# Mouse primary cortical neurons homozygous versus heterozygous for catalytically inactive BACE1 (D289N): cell lysate proteome

Cortical neurons from embryonic day 16 littermates were cultured for six days and lysed. Homozygous neurons carry two copies of a BACE1 D289N knock-in allele that lacks protease activity, while heterozygous neurons keep one working copy. The comparison asks what changes when BACE1 cleavage is lost entirely rather than halved.

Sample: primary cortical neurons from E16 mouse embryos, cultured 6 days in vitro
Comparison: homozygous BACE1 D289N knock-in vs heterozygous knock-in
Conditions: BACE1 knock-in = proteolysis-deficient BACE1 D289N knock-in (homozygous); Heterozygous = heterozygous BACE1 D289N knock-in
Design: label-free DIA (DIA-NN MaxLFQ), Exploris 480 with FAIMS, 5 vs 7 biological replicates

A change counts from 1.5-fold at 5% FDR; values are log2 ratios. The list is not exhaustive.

Of 6928 proteins compared, 4 were higher and 2 lower in “BACE1 knock-in” than in “Heterozygous”.

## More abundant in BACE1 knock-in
gene name	protein	log2 fold change	replicates agreeing
Aplp1	Amyloid beta precursor like protein 1	+1.3	5/5
Cntn2	Contactin-2	+0.9	5/5
Chl1	Neural cell adhesion molecule L1-like protein	+0.7	5/5
Plxdc2	Plexin domain-containing protein 2	+0.7	5/5

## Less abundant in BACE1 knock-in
gene	protein name	log2 fold change	replicates agreeing
Fgf13	Fibroblast growth factor 13	-1.3	5/5
Tamm41	Phosphatidate cytidylyltransferase, mitochondrial	-0.6	5/5

APLP1, contactin-2 and CHL1 are known BACE1 substrates, and their higher cellular levels in homozygous neurons fit reduced shedding of their ectodomains. The drop in FGF13, an intracellular regulator of sodium channels, is less easily explained; its gene lies on the X chromosome, so an unbalanced mix of male and female embryos could contribute.